## TGGT1_267580 – cyclin2 related protein in Toxoplasma gondii

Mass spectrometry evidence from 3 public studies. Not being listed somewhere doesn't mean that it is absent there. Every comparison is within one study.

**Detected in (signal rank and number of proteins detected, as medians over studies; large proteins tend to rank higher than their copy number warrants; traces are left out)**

  tachyzoites — #1400 of 4800 (2 studies, 1300 to 1500)
  cultured cells — #1600 of 2600 (1 study)

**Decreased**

  iron depletion (deferoxamine) vs control — Toxoplasma gondii GT1 tachyzoites purified from infected human foreskin fibroblast cultures — 1.6× (n=3)